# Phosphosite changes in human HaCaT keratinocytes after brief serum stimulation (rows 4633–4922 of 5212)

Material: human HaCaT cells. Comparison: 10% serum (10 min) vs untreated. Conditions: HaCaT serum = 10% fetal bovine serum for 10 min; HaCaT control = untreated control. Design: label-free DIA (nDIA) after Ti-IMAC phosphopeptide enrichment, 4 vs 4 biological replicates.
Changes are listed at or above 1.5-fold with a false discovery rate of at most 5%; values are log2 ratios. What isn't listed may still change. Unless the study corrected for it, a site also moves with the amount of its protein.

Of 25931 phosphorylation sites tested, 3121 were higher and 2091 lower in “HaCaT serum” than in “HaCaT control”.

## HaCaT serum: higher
TFEB S467 Transcription factor EB [P19484] | +1.1, 4/4 agree
C11orf52 T105 Uncharacterized protein C11orf52 [Q96A22] | +1.1, 4/4 agree
NF1 S2543 Neurofibromin [P21359] | +1.1, 4/4 agree
MAPK13 Y182 Mitogen-activated protein kinase 13 [O15264] | +1.1, 4/4 agree
CORO2A S423 Coronin-2A [Q92828] | +1.1, 4/4 agree
TP53BP2 T389 Apoptosis-stimulating of p53 protein 2 [Q13625] | +1.1, 4/4 agree
TNKS1BP1 S1385 182 kDa tankyrase-1-binding protein [Q9C0C2] | +1.1, 4/4 agree
LASP1 S146 LIM and SH3 domain protein 1 [Q14847] | +1.1, 4/4 agree
MYO9B T1346 Unconventional myosin-IXb [Q13459] | +1.1, 4/4 agree
STIM2 S680 Stromal interaction molecule 2 [Q9P246] | +1.1, 4/4 agree
IQCE S130 IQ domain-containing protein E [Q6IPM2] | +1.1, 4/4 agree
ACBD5 S444 Acyl-CoA-binding domain-containing protein 5 [Q5T8D3] | +1.1, 4/4 agree
USP43 S846 Ubiquitin carboxyl-terminal hydrolase 43 [Q70EL4] | +1.1, 4/4 agree
EIF2AK3 S715 Eukaryotic translation initiation factor 2-alpha kinase 3 [Q9NZJ5] | +1.1, 4/4 agree
NBN S397 Nibrin [O60934] | +1.1, 4/4 agree
DEPDC5 S1530 GATOR1 complex protein DEPDC5 [O75140] | +1.1, 4/4 agree
IRS1 S270 Insulin receptor substrate 1 [P35568] | +1.1, 4/4 agree
OFD1 S899 Centriole and centriolar satellite protein OFD1 [O75665] | +1.1, 4/4 agree
DIDO1 S123 Death-inducer obliterator 1 [Q9BTC0] | +1.1, 4/4 agree
CDV3 S8 Protein CDV3 homolog [Q9UKY7] | +1.1, 4/4 agree
SAMD11 S640 Sterile alpha motif domain-containing protein 11 [Q96NU1] | +1.1, 4/4 agree
MAP3K3 S147 Mitogen-activated protein kinase kinase kinase 3 [Q99759] | +1.1, 4/4 agree
BBX S159 HMG box transcription factor BBX [Q8WY36] | +1.1, 4/4 agree
NUP153 T388 Nuclear pore complex protein Nup153 [P49790] | +1.1, 4/4 agree
CLN6 S31 Ceroid-lipofuscinosis neuronal protein 6 [Q9NWW5] | +1.1, 4/4 agree
R3HDM1 S362 R3H domain-containing protein 1 [Q15032] | +1.1, 4/4 agree
LIMA1 S741 LIM domain and actin-binding protein 1 [Q9UHB6] | +1.1, 4/4 agree
PHKA1 S985 Phosphorylase b kinase regulatory subunit alpha, skeletal muscle isoform [P46020] | +1.1, 4/4 agree
PROSER2 S215 Proline and serine-rich protein 2 [Q86WR7] | +1.1, 4/4 agree
RC3H2 S1119 Roquin-2 [Q9HBD1] | +1.1, 4/4 agree
TCOF1 S160 Treacle protein [Q13428] | +1.1, 4/4 agree
GIPC1 T242 PDZ domain-containing protein GIPC1 [O14908] | +1.1, 4/4 agree
GIPC1 T238 PDZ domain-containing protein GIPC1 [O14908] | +1.1, 4/4 agree
PATZ1 S243 POZ-, AT hook-, and zinc finger-containing protein 1 [Q9HBE1] | +1.1, 4/4 agree
PUM2 S587 Pumilio homolog 2 [Q8TB72] | +1.1, 4/4 agree
DDX42 S754 ATP-dependent RNA helicase DDX42 [Q86XP3] | +1.1, 4/4 agree
INPP5F S907 Phosphatidylinositide phosphatase SAC2 [Q9Y2H2] | +1.1, 4/4 agree
PRCC S241 Proline-rich protein PRCC [Q92733] | +1.1, 4/4 agree
RALGAPA2 S696 Ral GTPase-activating protein subunit alpha-2 [Q2PPJ7] | +1.1, 4/4 agree
AHNAK S1324 Neuroblast differentiation-associated protein AHNAK [Q09666] | +1.1, 4/4 agree
ENTR1 S243 Endosome-associated-trafficking regulator 1 [Q96C92] | +1.0, 4/4 agree
RAPH1 S880 Ras-associated and pleckstrin homology domains-containing protein 1 [Q70E73] | +1.0, 4/4 agree
CRYBG2 S441 Beta/gamma crystallin domain-containing protein 2 [Q8N1P7] | +1.0, 4/4 agree
TAF15 S289 TATA-binding protein-associated factor 2N [Q92804] | +1.0, 4/4 agree
EMSY S209 BRCA2-interacting transcriptional repressor EMSY [Q7Z589] | +1.0, 4/4 agree
AHNAK T4430 Neuroblast differentiation-associated protein AHNAK [Q09666] | +1.0, 4/4 agree
ARAP1 S729 Arf-GAP with Rho-GAP domain, ANK repeat and PH domain-containing protein 1 [Q96P48] | +1.0, 4/4 agree
PCYT1B S233 Choline-phosphate cytidylyltransferase B [Q9Y5K3] | +1.0, 4/4 agree
PRKAB1 S108 5'-AMP-activated protein kinase subunit beta-1 [Q9Y478] | +1.0, 4/4 agree
TCF12 S67 Transcription factor 12 [Q99081] | +1.0, 4/4 agree
ARHGAP5 S1195 Rho GTPase-activating protein 5 [Q13017] | +1.0, 4/4 agree
COBLL1 S1070 Cordon-bleu protein-like 1 [Q53SF7] | +1.0, 4/4 agree
FYB1 S209 FYN-binding protein 1 [O15117] | +1.0, 4/4 agree
RAB40C S242 Ras-related protein Rab-40C [Q96S21] | +1.0, 4/4 agree
ZGPAT S373 Zinc finger CCCH-type with G patch domain-containing protein [Q8N5A5] | +1.0, 4/4 agree
EPB41L1 S407 Band 4.1-like protein 1 [Q9H4G0] | +1.0, 4/4 agree
HMGXB4 S102 HMG domain-containing protein 4 [Q9UGU5] | +1.0, 4/4 agree
PCM1 S1231 Pericentriolar material 1 protein [Q15154] | +1.0, 4/4 agree
NT5C2 S511 Cytosolic purine 5'-nucleotidase [P49902] | +1.0, 4/4 agree
PRIMPOL S255 DNA-directed primase/polymerase protein [Q96LW4] | +1.0, 4/4 agree
BCL9L S934 B-cell CLL/lymphoma 9-like protein [Q86UU0] | +1.0, 4/4 agree
PROSER2 T45 Proline and serine-rich protein 2 [Q86WR7] | +1.0, 4/4 agree
U2AF1 S61 Splicing factor U2AF 35 kDa subunit [Q01081] | +1.0, 4/4 agree
ARHGEF17 S142 Rho guanine nucleotide exchange factor 17 [Q96PE2] | +1.0, 4/4 agree
PCNT S1653 Pericentrin [O95613] | +1.0, 4/4 agree
PLEKHA7 T454 Pleckstrin homology domain-containing family A member 7 [Q6IQ23] | +1.0, 4/4 agree
TRAPPC10 S708 Trafficking protein particle complex subunit 10 [P48553] | +1.0, 4/4 agree
NCK1 Y105 SH2/SH3 adapter protein NCK1 [P16333] | +1.0, 4/4 agree
PCNX3 S244 Pecanex-like protein 3 [Q9H6A9] | +1.0, 4/4 agree
TESK2 S369 Dual specificity testis-specific protein kinase 2 [Q96S53] | +1.0, 4/4 agree
OSBP S382 Oxysterol-binding protein 1 [P22059] | +1.0, 4/4 agree
ARHGEF12 S341 Rho guanine nucleotide exchange factor 12 [Q9NZN5] | +1.0, 4/4 agree
DENND6A S127 Protein DENND6A [Q8IWF6] | +1.0, 4/4 agree
DNAJC2 S47 DnaJ homolog subfamily C member 2 [Q99543] | +1.0, 4/4 agree
SP100 S180 Nuclear autoantigen Sp-100 [P23497] | +1.0, 4/4 agree
SARG S487 Specifically androgen-regulated gene protein [Q9BW04] | +1.0, 4/4 agree
VAPB S156 Vesicle-associated membrane protein-associated protein B/C [O95292] | +1.0, 4/4 agree
ZZEF1 S1518 Zinc finger ZZ-type and EF-hand domain-containing protein 1 [O43149] | +1.0, 4/4 agree
FOXO1 S319 Forkhead box protein O1 [Q12778] | +1.0, 4/4 agree
CHMP5 S98 Charged multivesicular body protein 5 [Q9NZZ3] | +1.0, 4/4 agree
PLCG1 S1221 1-phosphatidylinositol 4,5-bisphosphate phosphodiesterase gamma-1 [P19174] | +1.0, 4/4 agree
MAST4 S1694 Microtubule-associated serine/threonine-protein kinase 4 [O15021] | +1.0, 4/4 agree
PTPN13 S89 Tyrosine-protein phosphatase non-receptor type 13 [Q12923] | +1.0, 4/4 agree
CBX4 S182 E3 SUMO-protein ligase CBX4 [O00257] | +1.0, 4/4 agree
PIK3C2A S338 Phosphatidylinositol 4-phosphate 3-kinase C2 domain-containing subunit alpha [O00443] | +1.0, 4/4 agree
MTSS2 S639 Protein MTSS 2 [Q765P7] | +1.0, 4/4 agree
NFATC3 S248 Nuclear factor of activated T-cells, cytoplasmic 3 [Q12968] | +1.0, 4/4 agree
CCDC6 T380 Coiled-coil domain-containing protein 6 [Q16204] | +1.0, 4/4 agree
EBF2 T155 Transcription factor COE2 [Q9HAK2] | +1.0, 4/4 agree
ANKS1A S887 Ankyrin repeat and SAM domain-containing protein 1A [Q92625] | +1.0, 4/4 agree
MSL3 T405 MSL complex subunit 3 [Q8N5Y2] | +1.0, 4/4 agree
FRMD6 S525 FERM domain-containing protein 6 [Q96NE9] | +1.0, 4/4 agree
PCBP1 S246 Poly(rC)-binding protein 1 [Q15365] | +1.0, 4/4 agree
GJA1 S255 Gap junction alpha-1 protein [P17302] | +1.0, 4/4 agree
SETX S642 Probable helicase senataxin [Q7Z333] | +1.0, 4/4 agree
R3HDM1 S381 R3H domain-containing protein 1 [Q15032] | +1.0, 4/4 agree
RALGPS2 S296 Ras-specific guanine nucleotide-releasing factor RalGPS2 [Q86X27] | +1.0, 4/4 agree
PLXDC2 S506 Plexin domain-containing protein 2 [Q6UX71] | +1.0, 4/4 agree
PTGFRN S875 Prostaglandin F2 receptor negative regulator [Q9P2B2] | +1.0, 4/4 agree
SVIL S259 Supervillin [O95425] | +1.0, 4/4 agree
SLC12A2 T230 Solute carrier family 12 member 2 [P55011] | +1.0, 4/4 agree
EPB41L1 S544 Band 4.1-like protein 1 [Q9H4G0] | +1.0, 4/4 agree
MAP3K2 S331 Mitogen-activated protein kinase kinase kinase 2 [Q9Y2U5] | +1.0, 4/4 agree
POLA1 S186 DNA polymerase alpha catalytic subunit [P09884] | +1.0, 4/4 agree
TNIK S640 TRAF2 and NCK-interacting protein kinase [Q9UKE5] | +1.0, 4/4 agree
MFF S157 Mitochondrial fission factor [Q9GZY8] | +1.0, 4/4 agree
NRBP1 S11 Nuclear receptor-binding protein [Q9UHY1] | +1.0, 4/4 agree
PHF2 S655 Lysine-specific demethylase PHF2 [O75151] | +1.0, 4/4 agree
TBC1D9B S442 TBC1 domain family member 9B [Q66K14] | +1.0, 4/4 agree
TAGLN2 S163 Transgelin-2 [P37802] | +1.0, 4/4 agree
DOT1L S786 Histone-lysine N-methyltransferase, H3 lysine-79 specific [Q8TEK3] | +1.0, 4/4 agree
UBE4B S101 Ubiquitin conjugation factor E4 B [O95155] | +1.0, 4/4 agree
COBL S1202 Protein cordon-bleu [O75128] | +1.0, 4/4 agree
PHKA2 S1044 Phosphorylase b kinase regulatory subunit alpha, liver isoform [P46019] | +1.0, 4/4 agree
RAB7A S72 Ras-related protein Rab-7a [P51149] | +1.0, 4/4 agree
LEMD3 S402 Inner nuclear membrane protein Man1 [Q9Y2U8] | +1.0, 4/4 agree
ZNF687 T377 Zinc finger protein 687 [Q8N1G0] | +1.0, 4/4 agree
CD44 S686 CD44 antigen [P16070] | +1.0, 4/4 agree
PARD3 S715 Partitioning defective 3 homolog [Q8TEW0] | +1.0, 4/4 agree
SASH1 S407 SAM and SH3 domain-containing protein 1 [O94885] | +1.0, 4/4 agree
CEP55 S428 Centrosomal protein of 55 kDa [Q53EZ4] | +1.0, 4/4 agree
PHLDA3 S119 Pleckstrin homology-like domain family A member 3 [Q9Y5J5] | +1.0, 4/4 agree
CWC25 S170 Pre-mRNA-splicing factor CWC25 homolog [Q9NXE8] | +1.0, 4/4 agree
APBB2 S330 Amyloid beta precursor protein binding family B member 2 [Q92870] | +1.0, 4/4 agree
MKNK2 S452 MAP kinase-interacting serine/threonine-protein kinase 2 [Q9HBH9] | +1.0, 4/4 agree
DYNC1H1 S4368 Cytoplasmic dynein 1 heavy chain 1 [Q14204] | +1.0, 4/4 agree
CAMSAP1 S1080 Calmodulin-regulated spectrin-associated protein 1 [Q5T5Y3] | +1.0, 4/4 agree
PDCD4 S323 Programmed cell death protein 4 [Q53EL6] | +1.0, 4/4 agree
CAST S133 Calpastatin [P20810] | +1.0, 4/4 agree
VAPA T170 Vesicle-associated membrane protein-associated protein A [Q9P0L0] | +1.0, 4/4 agree
LASP1 S182 LIM and SH3 domain protein 1 [Q14847] | +1.0, 4/4 agree
TMX1 S270 Thioredoxin-related transmembrane protein 1 [Q9H3N1] | +1.0, 4/4 agree
TBC1D4 S566 TBC1 domain family member 4 [O60343] | +1.0, 4/4 agree
TSC22D2 S205 TSC22 domain family protein 2 [O75157] | +1.0, 4/4 agree
RXRA S21 Retinoic acid receptor RXR-alpha [P19793] | +1.0, 4/4 agree
DENND4C S1325 DENN domain-containing protein 4C [Q5VZ89] | +1.0, 4/4 agree
BAG3 S377 BAG family molecular chaperone regulator 3 [O95817] | +1.0, 4/4 agree
SCEL S347 Sciellin [O95171] | +1.0, 4/4 agree
MAST4 S2520 Microtubule-associated serine/threonine-protein kinase 4 [O15021] | +1.0, 4/4 agree
SVIL S914 Supervillin [O95425] | +1.0, 4/4 agree
PROSER2 S43 Proline and serine-rich protein 2 [Q86WR7] | +1.0, 4/4 agree
SH3PXD2A S1002 SH3 and PX domain-containing protein 2A [Q5TCZ1] | +1.0, 4/4 agree
DENND1B S596 DENN domain-containing protein 1B [Q6P3S1] | +1.0, 4/4 agree
WFS1 S32 Wolframin [O76024] | +1.0, 4/4 agree
JUND S100 Transcription factor JunD [P17535] | +1.0, 4/4 agree
PLEC S1732 Plectin [Q15149] | +1.0, 4/4 agree
CLASP1 S646 CLIP-associating protein 1 [Q7Z460] | +1.0, 4/4 agree
MKI67 S374 Proliferation marker protein Ki-67 [P46013] | +1.0, 4/4 agree
TJP1 S402 Tight junction protein 1 [Q07157] | +1.0, 4/4 agree
GOLGA3 S465 Golgin subfamily A member 3 [Q08378] | +1.0, 4/4 agree
DENND4C S1346 DENN domain-containing protein 4C [Q5VZ89] | +1.0, 4/4 agree
ANK3 S4342 Ankyrin-3 [Q12955] | +1.0, 4/4 agree
MAP4K4 S805 Mitogen-activated protein kinase kinase kinase kinase 4 [O95819] | +1.0, 4/4 agree
CCNT1 Y392 Cyclin-T1 [O60563] | +1.0, 4/4 agree
MISP S156 Mitotic interactor and substrate of PLK1 [Q8IVT2] | +1.0, 4/4 agree
PEX1 S1209 Peroxisomal ATPase PEX1 [O43933] | +0.9, 4/4 agree
CASC3 S125 Protein CASC3 [O15234] | +0.9, 4/4 agree
ZCCHC17 S114 Zinc finger CCHC domain-containing protein 17 [Q9NP64] | +0.9, 4/4 agree
USP24 S2561 Ubiquitin carboxyl-terminal hydrolase 24 [Q9UPU5] | +0.9, 4/4 agree
COBL S287 Protein cordon-bleu [O75128] | +0.9, 4/4 agree
DSC2 T783 Desmocollin-2 [Q02487] | +0.9, 4/4 agree
MBD1 T570 Methyl-CpG-binding domain protein 1 [Q9UIS9] | +0.9, 4/4 agree
CRKL Y207 Crk-like protein [P46109] | +0.9, 4/4 agree
PPP1R9B S205 Neurabin-2 [Q96SB3] | +0.9, 4/4 agree
MPLKIP S133 M-phase-specific PLK1-interacting protein [Q8TAP9] | +0.9, 4/4 agree
SMNDC1 S63 Survival of motor neuron-related-splicing factor 30 [O75940] | +0.9, 4/4 agree
SCRIB S1475 Protein scribble homolog [Q14160] | +0.9, 4/4 agree
AHNAK S5620 Neuroblast differentiation-associated protein AHNAK [Q09666] | +0.9, 4/4 agree
TNIK S678 TRAF2 and NCK-interacting protein kinase [Q9UKE5] | +0.9, 4/4 agree
COL17A1 T182 Collagen alpha-1(XVII) chain [Q9UMD9] | +0.9, 4/4 agree
NSF S207 Vesicle-fusing ATPase [P46459] | +0.9, 4/4 agree
RIF1 S1236 Telomere-associated protein RIF1 [Q5UIP0] | +0.9, 4/4 agree
EPB41L1 T475 Band 4.1-like protein 1 [Q9H4G0] | +0.9, 4/4 agree
CDCA5 S75 Sororin [Q96FF9] | +0.9, 4/4 agree
USP40 S1199 Ubiquitin carboxyl-terminal hydrolase 40 [Q9NVE5] | +0.9, 4/4 agree
GAS2L1 S657 GAS2-like protein 1 [Q99501] | +0.9, 4/4 agree
C6orf132 T68 Uncharacterized protein C6orf132 [Q5T0Z8] | +0.9, 4/4 agree
MVD S96 Diphosphomevalonate decarboxylase [P53602] | +0.9, 4/4 agree
RBM14 S618 RNA-binding protein 14 [Q96PK6] | +0.9, 4/4 agree
TOM1 S462 Target of Myb1 membrane trafficking protein [O60784] | +0.9, 4/4 agree
PKP2 Y631 Plakophilin-2 [Q99959] | +0.9, 4/4 agree
EPS8 T317 Epidermal growth factor receptor kinase substrate 8 [Q12929] | +0.9, 4/4 agree
RMDN3 S46 Regulator of microtubule dynamics protein 3 [Q96TC7] | +0.9, 4/4 agree
ABL2 S936 Tyrosine-protein kinase ABL2 [P42684] | +0.9, 4/4 agree
TNKS1BP1 S936 182 kDa tankyrase-1-binding protein [Q9C0C2] | +0.9, 4/4 agree
TACC2 S2072 Transforming acidic coiled-coil-containing protein 2 [O95359] | +0.9, 4/4 agree
MATR3 T150 Matrin-3 [P43243] | +0.9, 4/4 agree
PARP9 S851 Protein mono-ADP-ribosyltransferase PARP9 [Q8IXQ6] | +0.9, 4/4 agree
CTTNBP2NL S481 CTTNBP2 N-terminal-like protein [Q9P2B4] | +0.9, 4/4 agree
MYCBP2 S2871 E3 ubiquitin-protein ligase MYCBP2 [O75592] | +0.9, 4/4 agree
PTK2 S843 Focal adhesion kinase 1 [Q05397] | +0.9, 4/4 agree
OSBPL8 S14 Oxysterol-binding protein-related protein 8 [Q9BZF1] | +0.9, 4/4 agree
DOCK5 S1671 Dedicator of cytokinesis protein 5 [Q9H7D0] | +0.9, 4/4 agree
NHSL1 S198 NHS-like protein 1 [Q5SYE7] | +0.9, 4/4 agree
ATAD2 S1302 ATPase family AAA domain-containing protein 2 [Q6PL18] | +0.9, 4/4 agree
FAM117B S273 Protein FAM117B [Q6P1L5] | +0.9, 4/4 agree
ANK3 S1459 Ankyrin-3 [Q12955] | +0.9, 4/4 agree
N4BP1 S300 NEDD4-binding protein 1 [O75113] | +0.9, 4/4 agree
NUP98 T1070 Nuclear pore complex protein Nup98-Nup96 [P52948] | +0.9, 4/4 agree
ZC3H13 S1240 Zinc finger CCCH domain-containing protein 13 [Q5T200] | +0.9, 4/4 agree
PDLIM1 S118 PDZ and LIM domain protein 1 [O00151] | +0.9, 4/4 agree
WBP1L S173 WW domain binding protein 1-like [Q9NX94] | +0.9, 4/4 agree
PRCC S114 Proline-rich protein PRCC [Q92733] | +0.9, 4/4 agree
NQO1 S82 NAD(P)H dehydrogenase [quinone] 1 [P15559] | +0.9, 4/4 agree
KATNIP S691 Katanin-interacting protein [O60303] | +0.9, 4/4 agree
OCLN S321 Occludin [Q16625] | +0.9, 4/4 agree
TP53BP2 S556 Apoptosis-stimulating of p53 protein 2 [Q13625] | +0.9, 4/4 agree
RICTOR S1284 Rapamycin-insensitive companion of mTOR [Q6R327] | +0.9, 4/4 agree
RAB11FIP2 S277 Rab11 family-interacting protein 2 [Q7L804] | +0.9, 4/4 agree
CAVIN1 S167 Caveolae-associated protein 1 [Q6NZI2] | +0.9, 4/4 agree
SON S94 Protein SON [P18583] | +0.9, 4/4 agree
PLEKHA2 S184 Pleckstrin homology domain-containing family A member 2 [Q9HB19] | +0.9, 4/4 agree
MPZL1 Y263 Myelin protein zero-like protein 1 [O95297] | +0.9, 4/4 agree
PLEC S4386 Plectin [Q15149] | +0.9, 4/4 agree
USP5 S783 Ubiquitin carboxyl-terminal hydrolase 5 [P45974] | +0.9, 4/4 agree
AHNAK T158 Neuroblast differentiation-associated protein AHNAK [Q09666] | +0.9, 4/4 agree
SETX T2474 Probable helicase senataxin [Q7Z333] | +0.9, 4/4 agree
LRRFIP1 S467 Leucine-rich repeat flightless-interacting protein 1 [Q32MZ4] | +0.9, 4/4 agree
RIPK1 S416 Receptor-interacting serine/threonine-protein kinase 1 [Q13546] | +0.9, 4/4 agree
PRAG1 S878 Inactive tyrosine-protein kinase PRAG1 [Q86YV5] | +0.9, 4/4 agree
SPICE1 T235 Spindle and centriole-associated protein 1 [Q8N0Z3] | +0.9, 4/4 agree
VPS26B T325 Vacuolar protein sorting-associated protein 26B [Q4G0F5] | +0.9, 4/4 agree
MED1 S1156 Mediator of RNA polymerase II transcription subunit 1 [Q15648] | +0.9, 4/4 agree
VPS8 S26 Vacuolar protein sorting-associated protein 8 homolog [Q8N3P4] | +0.9, 4/4 agree
PKP4 T1017 Plakophilin-4 [Q99569] | +0.9, 4/4 agree
AHNAK S947 Neuroblast differentiation-associated protein AHNAK [Q09666] | +0.9, 4/4 agree
RTKN S106 Rhotekin [Q9BST9] | +0.9, 4/4 agree
KNL1 S1076 Outer kinetochore KNL1 complex subunit KNL1 [Q8NG31] | +0.9, 4/4 agree
APBB2 S334 Amyloid beta precursor protein binding family B member 2 [Q92870] | +0.9, 4/4 agree
TPD52L1 S174 Tumor protein D53 [Q16890] | +0.9, 4/4 agree
TNS3 S1154 Tensin-3 [Q68CZ2] | +0.9, 4/4 agree
LATS1 S464 Serine/threonine-protein kinase LATS1 [O95835] | +0.9, 4/4 agree
SPAG9 T217 C-Jun-amino-terminal kinase-interacting protein 4 [O60271] | +0.9, 4/4 agree
TSC2 S981 Tuberin [P49815] | +0.9, 4/4 agree
CLIP1 S312 CAP-Gly domain-containing linker protein 1 [P30622] | +0.9, 4/4 agree
TMEM131 S1863 Transmembrane protein 131 [Q92545] | +0.9, 4/4 agree
FOSL2 S215 Fos-related antigen 2 [P15408] | +0.9, 4/4 agree
CAMKK1 S74 Calcium/calmodulin-dependent protein kinase kinase 1 [Q8N5S9] | +0.9, 4/4 agree
SLCO4A1 S40 Solute carrier organic anion transporter family member 4A1 [Q96BD0] | +0.9, 4/4 agree
ACIN1 S400 Apoptotic chromatin condensation inducer in the nucleus [Q9UKV3] | +0.9, 4/4 agree
LAMTOR1 S141 Ragulator complex protein LAMTOR1 [Q6IAA8] | +0.9, 4/4 agree
WDR20 S434 WD repeat-containing protein 20 [Q8TBZ3] | +0.9, 4/4 agree
VAMP8 S55 Vesicle-associated membrane protein 8 [Q9BV40] | +0.9, 4/4 agree
PROSER1 S613 Proline and serine-rich protein 1 [Q86XN7] | +0.9, 4/4 agree
EML3 S176 Echinoderm microtubule-associated protein-like 3 [Q32P44] | +0.9, 4/4 agree
CAPRIN1 T646 Caprin-1 [Q14444] | +0.9, 4/4 agree
ZNF280C S80 Zinc finger protein 280C [Q8ND82] | +0.9, 4/4 agree
PTPN13 S897 Tyrosine-protein phosphatase non-receptor type 13 [Q12923] | +0.9, 4/4 agree
EPN1 S447 Epsin-1 [Q9Y6I3] | +0.9, 4/4 agree
CAVIN1 S300 Caveolae-associated protein 1 [Q6NZI2] | +0.9, 4/4 agree
RNF25 S450 E3 ubiquitin-protein ligase RNF25 [Q96BH1] | +0.9, 4/4 agree
PPP1R13L S113 RelA-associated inhibitor [Q8WUF5] | +0.9, 4/4 agree
NDRG1 S333 Protein NDRG1 [Q92597] | +0.9, 4/4 agree
TNKS1BP1 S221 182 kDa tankyrase-1-binding protein [Q9C0C2] | +0.9, 4/4 agree
TRIOBP S1796 TRIO and F-actin-binding protein [Q9H2D6] | +0.9, 4/4 agree
SYNRG S752 Synergin gamma [Q9UMZ2] | +0.9, 4/4 agree
AHNAK S5099 Neuroblast differentiation-associated protein AHNAK [Q09666] | +0.9, 4/4 agree
LMNA S404 Prelamin-A/C [P02545] | +0.9, 4/4 agree
TMEM209 S131 Transmembrane protein 209 [Q96SK2] | +0.9, 4/4 agree
SCRIB S708 Protein scribble homolog [Q14160] | +0.9, 4/4 agree
DOCK7 S929 Dedicator of cytokinesis protein 7 [Q96N67] | +0.9, 4/4 agree
MAP1A S2022 Microtubule-associated protein 1A [P78559] | +0.9, 4/4 agree
RNF135 S159 E3 ubiquitin-protein ligase RNF135 [Q8IUD6] | +0.9, 4/4 agree
HUWE1 S3919 E3 ubiquitin-protein ligase HUWE1 [Q7Z6Z7] | +0.9, 4/4 agree
CDC42SE2 S55 CDC42 small effector protein 2 [Q9NRR3] | +0.9, 4/4 agree
RPS20 T9 Small ribosomal subunit protein uS10 [P60866] | +0.9, 4/4 agree
PRRC2C S1242 Protein PRRC2C [Q9Y520] | +0.9, 4/4 agree
SAFB S604 Scaffold attachment factor B1 [Q15424] | +0.9, 4/4 agree
SBNO1 S823 Protein strawberry notch homolog 1 [A3KN83] | +0.9, 4/4 agree
DISP2 S1393 Protein dispatched homolog 2 [A7MBM2] | +0.9, 4/4 agree
PHKB S27 Phosphorylase b kinase regulatory subunit beta [Q93100] | +0.9, 4/4 agree
SHC1 Y427 SHC-transforming protein 1 [P29353] | +0.9, 4/4 agree
ARHGAP45 S578 Rho GTPase-activating protein 45 [Q92619] | +0.9, 4/4 agree
HAUS6 S805 HAUS augmin-like complex subunit 6 [Q7Z4H7] | +0.9, 4/4 agree
CARMIL1 S1094 F-actin-uncapping protein LRRC16A [Q5VZK9] | +0.9, 4/4 agree
PUM1 S209 Pumilio homolog 1 [Q14671] | +0.8, 4/4 agree
ULK1 S623 Serine/threonine-protein kinase ULK1 [O75385] | +0.8, 4/4 agree
STAT3 S727 Signal transducer and activator of transcription 3 [P40763] | +0.8, 4/4 agree
CDC42BPA S1651 Serine/threonine-protein kinase MRCK alpha [Q5VT25] | +0.8, 4/4 agree
MTCL2 S1558 Microtubule cross-linking factor 2 [O94964] | +0.8, 4/4 agree
TSC22D4 S233 TSC22 domain family protein 4 [Q9Y3Q8] | +0.8, 4/4 agree
HNRNPM S468 Heterogeneous nuclear ribonucleoprotein M [P52272] | +0.8, 4/4 agree
EIF4G1 S1231 Eukaryotic translation initiation factor 4 gamma 1 [Q04637] | +0.8, 4/4 agree
NUP205 S1939 Nuclear pore complex protein Nup205 [Q92621] | +0.8, 4/4 agree
ARHGAP12 S176 Rho GTPase-activating protein 12 [Q8IWW6] | +0.8, 4/4 agree
ACLY S455 ATP-citrate synthase [P53396] | +0.8, 4/4 agree
G3BP1 S250 Ras GTPase-activating protein-binding protein 1 [Q13283] | +0.8, 4/4 agree
ZMYND8 S432 MYND-type zinc finger-containing chromatin reader ZMYND8 [Q9ULU4] | +0.8, 4/4 agree
RANBP10 S369 Ran-binding protein 10 [Q6VN20] | +0.8, 4/4 agree
MCM3 S160 DNA replication licensing factor MCM3 [P25205] | +0.8, 4/4 agree